Title: atnUDX, NUDIX hydrolase, Pseudomonas putida

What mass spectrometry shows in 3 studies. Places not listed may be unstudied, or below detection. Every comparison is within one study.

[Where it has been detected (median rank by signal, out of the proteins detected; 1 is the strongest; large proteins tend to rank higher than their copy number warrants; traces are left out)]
cultured cells	#2200 of 3700 (1 study)

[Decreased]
engineered Pseudomonas putida KT2440 strain grown in M9 minimal medium | p-coumarate added to D-alanine and L-malate vs D-alanine and L-malate alone | quantified only in alanine + malate (n=3)
Pseudomonas putida KT2440 CRISPRi strains engineered for isoprenol production | CRISPRi PP_0368+PP_0812+PP_0814 vs control strain | 2.4x (n=3)